Protein abundance in DMSO-treated human HCT116 cells with degron-tagged SPATA5L1 (24 h) (rows 1–285 of 6274)

HCT116 colon carcinoma cells were edited to fuse the endogenous SPATA5L1 gene to an FKBP12F36V degron, allowing the tagged protein to be degraded on demand with the compound dTAG-V1. SPATA5L1 is an AAA+ ATPase that forms the 55LCC complex together with SPATA5, CINP and C1orf109, a complex linked to ribosome assembly. These cells were kept in DMSO solvent for 24 hours as the reference condition.

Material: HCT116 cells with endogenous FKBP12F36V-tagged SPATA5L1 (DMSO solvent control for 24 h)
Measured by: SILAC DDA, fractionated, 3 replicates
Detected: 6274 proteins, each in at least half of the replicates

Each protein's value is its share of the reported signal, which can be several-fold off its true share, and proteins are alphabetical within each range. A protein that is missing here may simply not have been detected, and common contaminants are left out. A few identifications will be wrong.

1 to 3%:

| Symbol | Name |
| --- | --- |
| ACTG1 | Actin, cytoplasmic 2 |

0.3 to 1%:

| Symbol | Description |
| --- | --- |
| AHNAK | Neuroblast differentiation-associated protein AHNAK |
| AKAP12 | A-kinase anchor protein 12 |
| ALDOA | Fructose-bisphosphate aldolase A |
| ANXA2/ANXA2P2 | Annexin A2 |
| ATP5F1B | ATP synthase F(1) complex subunit beta, mitochondrial |
| CCT2 | T-complex protein 1 subunit beta |
| CFL1 | Cofilin-1 |
| EEF1A1/EEF1A1P5 | Elongation factor 1-alpha 1 |
| EEF2 | Elongation factor 2 |
| ENO1 | Alpha-enolase |
| EZR | Ezrin |
| FASN | Fatty acid synthase |
| FLNA | Filamin-A |
| FLNB | Filamin-B |
| GAPDH | Glyceraldehyde-3-phosphate dehydrogenase |
| H1-2 | Histone H1.2 |
| H2AC14/H2AC12/H2AC18/… | Histone H2A type 1-J |
| H2BC4 | Histone H2B type 1-C/E/F/G/I |
| H4C1 | Histone H4 |
| HNRNPA2B1 | Heterogeneous nuclear ribonucleoproteins A2/B1 |
| HNRNPM | Heterogeneous nuclear ribonucleoprotein M |
| HSP90AA1 | Heat shock protein HSP 90-alpha |
| HSP90AB1 | Heat shock protein HSP 90-beta |
| HSPA5 | Endoplasmic reticulum chaperone BiP |
| HSPA8 | Heat shock cognate 71 kDa protein |
| HSPA9 | Stress-70 protein, mitochondrial |
| HSPD1 | 60 kDa heat shock protein, mitochondrial |
| HSPE1 | 10 kDa heat shock protein, mitochondrial |
| KRT18 | Keratin, type I cytoskeletal 18 |
| KRT19 | Keratin, type I cytoskeletal 19 |
| KRT8 | Keratin, type II cytoskeletal 8 |
| LDHB | L-lactate dehydrogenase B chain |
| LMNA | Prelamin-A/C |
| MDH2 | Malate dehydrogenase, mitochondrial |
| MYH9 | Myosin-9 |
| NCL | Nucleolin |
| NME2 | Nucleoside diphosphate kinase B |
| NPM1 | Nucleophosmin |
| P4HB | Protein disulfide-isomerase |
| PGK1 | Phosphoglycerate kinase 1 |
| PKM | Pyruvate kinase PKM |
| PLEC | Plectin |
| PRKDC | DNA-dependent protein kinase catalytic subunit |
| PTMA | Prothymosin alpha |
| TPI1 | Triosephosphate isomerase |
| TUBA1B | Tubulin alpha-1B chain |
| TUBB4B | Tubulin beta-4B chain |
| TUFM | Elongation factor Tu, mitochondrial |

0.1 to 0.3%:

| Gene | Name |
| --- | --- |
| AARS1 | Alanine--tRNA ligase, cytoplasmic |
| ABHD10 | Palmitoyl-protein thioesterase ABHD10, mitochondrial |
| ACLY | ATP-citrate synthase |
| ACTN1 | Alpha-actinin-1 |
| ACTN4 | Alpha-actinin-4 |
| ANXA1 | Annexin A1 |
| ANXA5 | Annexin A5 |
| ATIC | Bifunctional purine biosynthesis protein ATIC |
| ATP1A1 | Sodium/potassium-transporting ATPase subunit alpha-1 |
| ATP5F1A | ATP synthase F(1) complex subunit alpha, mitochondrial |
| CALM3/CALM2/CALM1 | Calmodulin-3 |
| CALR | Calreticulin |
| CANX | Calnexin |
| CCT3 | T-complex protein 1 subunit gamma |
| CCT4 | T-complex protein 1 subunit delta |
| CCT5 | T-complex protein 1 subunit epsilon |
| CCT6A | T-complex protein 1 subunit zeta |
| CCT7 | T-complex protein 1 subunit eta |
| CCT8 | T-complex protein 1 subunit theta |
| CKB | Creatine kinase B-type |
| CLTC | Clathrin heavy chain 1 |
| CPOX | Oxygen-dependent coproporphyrinogen-III oxidase, mitochondrial |
| CSE1L | Exportin-2 |
| CTNNA1 | Catenin alpha-1 |
| DDX21 | Nucleolar RNA helicase 2 |
| DDX5 | Probable ATP-dependent RNA helicase DDX5 |
| DHX9 | ATP-dependent RNA helicase A |
| DYNC1H1 | Cytoplasmic dynein 1 heavy chain 1 |
| EEF1G | Elongation factor 1-gamma |
| EIF3A | Eukaryotic translation initiation factor 3 subunit A |
| EIF4A1 | Eukaryotic initiation factor 4A-I |
| EIF5A/EIF5AL1 | Eukaryotic translation initiation factor 5A-1 |
| EPRS1 | Bifunctional glutamate/proline--tRNA ligase |
| FABP5 | Fatty acid-binding protein 5 |
| FLNC | Filamin-C |
| GANAB | Neutral alpha-glucosidase AB |
| GART | Trifunctional purine biosynthetic protein adenosine-3 |
| GCN1 | Stalled ribosome sensor GCN1 |
| H3-7 | Histone H3-7 |
| HMGB1/HMGB1P1 | High mobility group protein B1 |
| HNRNPA1 | Heterogeneous nuclear ribonucleoprotein A1 |
| HNRNPA3 | Heterogeneous nuclear ribonucleoprotein A3 |
| HNRNPC | Heterogeneous nuclear ribonucleoprotein C |
| HNRNPD | Heterogeneous nuclear ribonucleoprotein D0 |
| HNRNPF | Heterogeneous nuclear ribonucleoprotein F |
| HNRNPH1 | Heterogeneous nuclear ribonucleoprotein H |
| HNRNPK | Heterogeneous nuclear ribonucleoprotein K |
| HNRNPU | Heterogeneous nuclear ribonucleoprotein U |
| HSP90B1 | Endoplasmin |
| HSPA1B/HSPA1A | Heat shock 70 kDa protein 1B |
| HSPA4 | Heat shock 70 kDa protein 4 |
| HSPB1 | Heat shock protein beta-1 |
| HSPH1 | Heat shock protein 105 kDa |
| HYOU1 | Hypoxia up-regulated protein 1 |
| ILF3 | Interleukin enhancer-binding factor 3 |
| IMMT | MICOS complex subunit MIC60 |
| IMPDH2 | Inosine-5'-monophosphate dehydrogenase 2 |
| IPO5 | Importin-5 |
| IQGAP1 | Ras GTPase-activating-like protein IQGAP1 |
| KHSRP | Far upstream element-binding protein 2 |
| KPNB1 | Importin subunit beta-1 |
| LDHA | L-lactate dehydrogenase A chain |
| LMNB1 | Lamin-B1 |
| LMNB2 | Lamin-B2 |
| LRPPRC | Leucine-rich PPR motif-containing protein, mitochondrial |
| MAP4 | Microtubule-associated protein 4 |
| MATR3 | Matrin-3 |
| MCM3 | DNA replication licensing factor MCM3 |
| MCM4 | DNA replication licensing factor MCM4 |
| MSN | Moesin |
| MTAP | S-methyl-5'-thioadenosine phosphorylase |
| MTHFD1 | C-1-tetrahydrofolate synthase, cytoplasmic |
| NONO | Non-POU domain-containing octamer-binding protein |
| PA2G4 | Proliferation-associated protein 2G4 |
| PABPC1 | Polyadenylate-binding protein 1 |
| PARK7 | Parkinson disease protein 7 |
| PARP1 | Poly [ADP-ribose] polymerase 1 |
| PCNA | Proliferating cell nuclear antigen |
| PDIA3 | Protein disulfide-isomerase A3 |
| PDIA4 | Protein disulfide-isomerase A4 |
| PHB1 | Prohibitin 1 |
| PHGDH | D-3-phosphoglycerate dehydrogenase |
| PLIN3 | Perilipin-3 |
| PPIA | Peptidyl-prolyl cis-trans isomerase A |
| PPIB | Peptidyl-prolyl cis-trans isomerase B |
| PPP2R1A | Serine/threonine-protein phosphatase 2A 65 kDa regulatory subunit A alpha isoform |
| PRDX1 | Peroxiredoxin-1 |
| PRDX2 | Peroxiredoxin-2 |
| PRDX6 | Peroxiredoxin-6 |
| PSMC1 | 26S proteasome regulatory subunit 4 |
| PSMD2 | 26S proteasome non-ATPase regulatory subunit 2 |
| RPL10A | Large ribosomal subunit protein uL1 |
| RPL13 | Large ribosomal subunit protein eL13 |
| RPL18 | Large ribosomal subunit protein eL18 |
| RPL3 | Large ribosomal subunit protein uL3 |
| RPL4 | Large ribosomal subunit protein uL4 |
| RPL6 | Large ribosomal subunit protein eL6 |
| RPLP0/RPLP0P6 | Large ribosomal subunit protein uL10 |
| RPLP2 | Large ribosomal subunit protein P2 |
| RPS10 |  |
| RPS13 | Small ribosomal subunit protein uS15 |
| RPS18 | Small ribosomal subunit protein uS13 |
| RPS20 | Small ribosomal subunit protein uS10 |
| RPS3A | Small ribosomal subunit protein eS1 |
| RPSA | Small ribosomal subunit protein uS2 |
| RUVBL2 | RuvB-like 2 |
| S100A6 | Protein S100-A6 |
| SERBP1 | SERPINE1 mRNA-binding protein 1 |
| SF3B2 | Splicing factor 3B subunit 2 |
| SFN | 14-3-3 protein sigma |
| SFPQ | Splicing factor, proline- and glutamine-rich |
| SHMT2 | Serine hydroxymethyltransferase, mitochondrial |
| SLC25A5 | ADP/ATP translocase 2 |
| SNRNP200 | U5 small nuclear ribonucleoprotein 200 kDa helicase |
| SPTAN1 | Spectrin alpha chain, non-erythrocytic 1 |
| STIP1 | Stress-induced-phosphoprotein 1 |
| SYNCRIP | Heterogeneous nuclear ribonucleoprotein Q |
| TKT | Transketolase |
| TLN1 | Talin-1 |
| TPM2 | Beta tropomyosin isoform |
| TPM3 | Tropomyosin 3 |
| TPR | Nucleoprotein TPR |
| TPT1 | Translationally-controlled tumor protein |
| TRIM28 | Transcription intermediary factor 1-beta |
| TUBB2A/TUBB2B | Tubulin beta-2A chain |
| UBA1 | Ubiquitin-like modifier-activating enzyme 1 |
| VARS1 | Valine--tRNA ligase |
| VCL | Vinculin |
| VCP | Transitional endoplasmic reticulum ATPase |
| XRCC5 | X-ray repair cross-complementing protein 5 |
| XRCC6 | X-ray repair cross-complementing protein 6 |
| YWHAE | 14-3-3 protein epsilon |
| YWHAZ | 14-3-3 protein zeta/delta |

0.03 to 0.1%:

| Gene | Protein |
| --- | --- |
| ANXA3 | Annexin A3 |
| ARHGDIA | Rho GDP-dissociation inhibitor 1 |
| ATAD3A | ATPase family AAA domain-containing protein 3A |
| BANF1 | Barrier-to-autointegration factor |
| C1QBP | Complement component 1 Q subcomponent-binding protein, mitochondrial |
| CDC37 | Hsp90 co-chaperone Cdc37 |
| CLIC1 | Chloride intracellular channel protein 1 |
| CS | Citrate synthase, mitochondrial |
| DBN1 | Drebrin |
| DDX39B | Spliceosome RNA helicase DDX39B |
| DDX3X | ATP-dependent RNA helicase DDX3X |
| DHX15 | ATP-dependent RNA helicase DHX15 |
| EEF1A2 | Elongation factor 1-alpha 2 |
| EEF1B2 | Elongation factor 1-beta |
| EEF1D | Elongation factor 1-delta |
| EIF4G1 | Eukaryotic translation initiation factor 4 gamma 1 |
| ETFA | Electron transfer flavoprotein subunit alpha, mitochondrial |
| FBL | rRNA 2'-O-methyltransferase fibrillarin |
| FKBP4 | Peptidyl-prolyl cis-trans isomerase FKBP4 |
| FSCN1 | Fascin |
| G6PD | Glucose-6-phosphate 1-dehydrogenase |
| GARS1 | Glycine--tRNA ligase |
| GLO1 | Lactoylglutathione lyase |
| GOT2 | Aspartate aminotransferase, mitochondrial |
| GPI | Glucose-6-phosphate isomerase |
| GSTP1 | Glutathione S-transferase P |
| H2AZ2/H2AZ1 | Histone H2A.V |
| H2BC21 | Histone H2B type 2-E |
| HADHA | Trifunctional enzyme subunit alpha, mitochondrial |
| HMGN2 | Non-histone chromosomal protein HMG-17 |
| HNRNPA0 | Heterogeneous nuclear ribonucleoprotein A0 |
| HNRNPAB | Heterogeneous nuclear ribonucleoprotein A/B |
| HNRNPL | Heterogeneous nuclear ribonucleoprotein L |
| HNRNPR | Heterogeneous nuclear ribonucleoprotein R |
| IGF2BP3 | Insulin-like growth factor 2 mRNA-binding protein 3 |
| LONP1 | Lon protease homolog, mitochondrial |
| MCM5 | DNA replication licensing factor MCM5 |
| MCM6 | DNA replication licensing factor MCM6 |
| MCM7 | DNA replication licensing factor MCM7 |
| MKI67 | Proliferation marker protein Ki-67 |
| NASP | Nuclear autoantigenic sperm protein |
| NOP56 | Nucleolar protein 56 |
| NPEPPS | Puromycin-sensitive aminopeptidase |
| NUDC | Nuclear migration protein nudC |
| NUMA1 | Nuclear mitotic apparatus protein 1 |
| PAICS | Bifunctional phosphoribosylaminoimidazole carboxylase/phosphoribosylaminoimidazole succinocarboxamide synthetase |
| PDCD6IP | Programmed cell death 6-interacting protein |
| PDIA6 | Protein disulfide-isomerase A6 |
| PEBP1 | Phosphatidylethanolamine-binding protein 1 |
| PFN1 | Profilin-1 |
| PGD | 6-phosphogluconate dehydrogenase, decarboxylating |
| POR | NADPH--cytochrome P450 reductase |
| PRKCSH | Glucosidase 2 subunit beta |
| PRPF8 | Pre-mRNA-processing-splicing factor 8 |
| PSAT1 | Phosphoserine aminotransferase |
| PSMA1 | Proteasome subunit alpha type-1 |
| PSMC4 | 26S proteasome regulatory subunit 6B |
| PSMD11 | 26S proteasome non-ATPase regulatory subunit 11 |
| PTBP1 | Polypyrimidine tract-binding protein 1 |
| PUF60 | Poly(U)-binding-splicing factor PUF60 |
| PYCR1 | Pyrroline-5-carboxylate reductase 1, mitochondrial |
| PYGL | Glycogen phosphorylase, liver form |
| RANBP2 | E3 SUMO-protein ligase RanBP2 |
| RARS1 | Arginine--tRNA ligase, cytoplasmic |
| RBMX | RNA-binding motif protein, X chromosome |
| RPL12 | Large ribosomal subunit protein uL11 |
| RPL15 | Large ribosomal subunit protein eL15 |
| RPL17 | Large ribosomal subunit protein uL22 |
| RPL19 | Large ribosomal subunit protein eL19 |
| RPL23A | Large ribosomal subunit protein uL23 |
| RPL26 | Large ribosomal subunit protein uL24 |
| RPL32 | Large ribosomal subunit protein eL32 |
| RPL5 | Large ribosomal subunit protein uL18 |
| RPL8 | Large ribosomal subunit protein uL2 |
| RPN1 | Dolichyl-diphosphooligosaccharide--protein glycosyltransferase subunit 1 |
| RPS12 | Small ribosomal subunit protein eS12 |
| RPS19 | Small ribosomal subunit protein eS19 |
| RPS27A | Ubiquitin-ribosomal protein eS31 fusion protein |
| RPS3 | Small ribosomal subunit protein uS3 |
| RPS4X | Small ribosomal subunit protein eS4, X isoform |
| RPS9 | Small ribosomal subunit protein uS4 |
| RRBP1 | Ribosome-binding protein 1 |
| RSL1D1 | Ribosomal L1 domain-containing protein 1 |
| RUVBL1 | RuvB-like 1 |
| S100A4 | Protein S100-A4 |
| SERPINH1 | Serpin H1 |
| SET/SETSIP | Protein SET |
| SF3A1 | Splicing factor 3A subunit 1 |
| SF3B1 | Splicing factor 3B subunit 1 |
| SLC3A2 | Amino acid transporter heavy chain SLC3A2 |
| SPTBN1 | Spectrin beta chain, non-erythrocytic 1 |
| SRSF1 | Serine/arginine-rich splicing factor 1 |
| ST13/ST13P4/ST13P5 | Hsc70-interacting protein |
| STMN1 | Stathmin |
| TALDO1 | Transaldolase |
| TCP1 | T-complex protein 1 subunit alpha |
| TMSB4X | Thymosin beta-4 |
| TOP1 | DNA topoisomerase 1 |
| TPD52L2 | Tumor protein D54 |
| TRAP1 | Heat shock protein 75 kDa, mitochondrial |
| TXN | Thioredoxin |
| VDAC1 | Non-selective voltage-gated ion channel VDAC1 |
| YARS1 | Tyrosine--tRNA ligase, cytoplasmic |

The most abundant proteins are cytoskeletal (actin, keratin 8, plectin, ezrin, tubulins) together with chaperones and glycolytic enzymes, a typical profile for cultured epithelial carcinoma cells. Keratins 18 and 19 also rank near the top, consistent with the colonic epithelial origin of the line.